Title: cDNA FLJ60094, highly similar to F-actin capping protein subunit beta (B4DWA6) in Homo sapiens

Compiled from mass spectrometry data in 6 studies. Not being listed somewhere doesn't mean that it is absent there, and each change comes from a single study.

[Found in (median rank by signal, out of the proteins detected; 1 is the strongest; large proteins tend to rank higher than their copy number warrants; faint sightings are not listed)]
* T2 cells; no. 320 of 4700 (1 study)
* hTERT-BJ-5ta fibroblasts; no. 230 of 2300 (1 study)
* coronary artery smooth muscle cells; no. 400 of 4000 (1 study)
* liver microtissues; no. 420 of 1300 (1 study)

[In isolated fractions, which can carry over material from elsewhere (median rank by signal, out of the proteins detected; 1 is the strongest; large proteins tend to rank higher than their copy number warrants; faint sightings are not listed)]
* RPE-1 cells, cell-derived extracellular matrix; no. 63 of 1200 (1 study)

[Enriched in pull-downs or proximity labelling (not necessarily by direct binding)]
* anti-FLAG (FLAG-TCF7L1) pull-down vs IgG control [chromatin immunoprecipitates from doxycycline-induced human H9-TCF7L1 embryonic stem cells]: quantified only in FLAG-TCF7L1 (n=3)